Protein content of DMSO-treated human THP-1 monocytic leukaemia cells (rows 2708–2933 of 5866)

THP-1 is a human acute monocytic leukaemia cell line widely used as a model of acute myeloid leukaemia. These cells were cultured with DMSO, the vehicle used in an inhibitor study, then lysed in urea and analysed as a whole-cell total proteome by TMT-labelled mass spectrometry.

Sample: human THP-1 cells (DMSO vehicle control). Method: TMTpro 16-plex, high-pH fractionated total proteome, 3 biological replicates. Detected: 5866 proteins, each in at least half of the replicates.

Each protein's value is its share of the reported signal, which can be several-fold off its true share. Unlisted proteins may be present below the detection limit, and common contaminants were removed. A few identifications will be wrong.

gene,amount (ppm)
SDF2L1,84
S100A6,84
MTIF2,84
DENR,84
CRYZL1,84
ISOC1,84
EIF4E2,84
MRM3,84
CLYBL,84
UROD,84
GOLPH3L,84
SRFBP1,84
UBE2T,84
PIH1D1,84
VAMP7,84
CNPY2,84
SDHB,84
CSNK1D,84
LRSAM1,84
ANAPC4,84
ACTBL2,84
RAB1B,84
NT5C2,84
FKBP9,84
MYG1,84
LSM2,84
RAC2,83
LSM8,83
ATP5ME,83
LUC7L,83
RACGAP1,83
HDGFL2,83
PATL1,83
SQSTM1,83
RRP8,83
RTN3,83
GLA,83
ATP5MJ,83
H3-3A,83
SH3GL1,83
RWDD1,83
ARL1,83
NCBP3,83
PPIC,82
HLA-A,82
AASDHPPT,82
CNOT7,82
PANK4,82
BCAT2,82
UNC13D,82
NADK2,82
ELP3,82
PCCB,82
TOR3A,82
LRIF1,82
LAT2,82
TIA1,82
RPF2,82
PRMT3,82
ANO6,81
METTL14,81
GET4,81
MAP1B,81
TXLNG,81
PSMG1,81
PARP4,81
GMEB2,81
SLC25A19,81
MRPL27,81
ADAM10,81
MAP2K3,81
MRPS18A,81
RBM34,81
RAP2C,81
IFT25,81
EEF1E1,81
UBA5,81
COX7A2,81
CTDSPL2,81
FCGR2A,81
CYC1,81
SHOC2,80
USP16,80
NELFA,80
PIGT,80
GTF2B,80
INTS6,80
YY1,80
SYNRG,80
CC2D1A,80
CTSZ,80
SRSF9,80
MRPL22,80
PSMG2,80
TBCC,80
SLC29A1,80
SKP2,80
USP34,80
M6PR,80
KAT7,80
MROH1,79
SRA1,79
NTPCR,79
NECAP2,79
CD2BP2,79
TBC1D8B,79
HERC1,79
PDCD6,79
TNIP1,79
ALDH3A2,79
RPS26,79
RANBP9,79
TMA7,79
SNRPB2,79
RNGTT,79
SSH3,79
RPL36A,79
CLPTM1L,79
MAN1B1,79
YIPF3,78
NT5C3A,78
MRPL48,78
GPATCH8,78
GNAI3,78
GNPDA1,78
PRPF39,78
EEFSEC,78
HEATR6,78
ATR,78
ATG4B,78
MICU1,78
ZC3H13,78
PHF14,78
RELA,78
TECR,78
ZWINT,78
YTHDC2,78
SMN1,78
ATP6V1G1,77
BRD3,77
NDUFA11,77
RAB5B,77
ERCC5,77
FASTKD2,77
HNRNPLL,77
NBEAL2,77
NUSAP1,77
SP1,77
DDT,77
NDUFA8,77
CLPP,77
PPP4C,77
NR3C1,77
ITM2B,77
RSRC1,77
NCEH1,77
DDAH1,77
NUBP2,77
ORC3,77
OBI1,76
ZNF706,76
INSR,76
AAGAB,76
TOM1,76
WDR37,76
NUF2,76
ARMC8,76
RINT1,76
ADPRS,76
MAP4K1,76
AGAP2,76
SKA1,76
ATL2,76
KMT2A,76
NOL9,76
MAD1L1,76
TAP2,76
PNISR,76
USE1,75
SEL1L,75
PRDX2,75
ABCB7,75
UBAP1,75
SUMF2,75
DERA,75
RFX1,75
CHMP2A,75
BRD9,75
PALM2AKAP2,75
ADD2,75
PIP4K2C,75
RPL35,75
ERBIN,75
PAPSS2,75
POLD2,75
RPS6KA4,75
CERT1,75
TMEM87A,75
VPS45,75
PPP2R5A,74
RGS10,74
GPKOW,74
DBR1,74
PQBP1,74
ORC1,74
TAF10,74
TRIR,74
MRPS28,74
NACC1,74
DIAPH3,74
MRPL14,74
PRRC1,74
ABHD14B,74
UBE2J1,74
UCK2,74
TTF2,74
ACP1,74
DENND10,74
MYO1E,74
DMAP1,74
DCAF8,74
SNX27,73
LAMTOR2,73
MTPN,73
HOMER3,73
POLR3E,73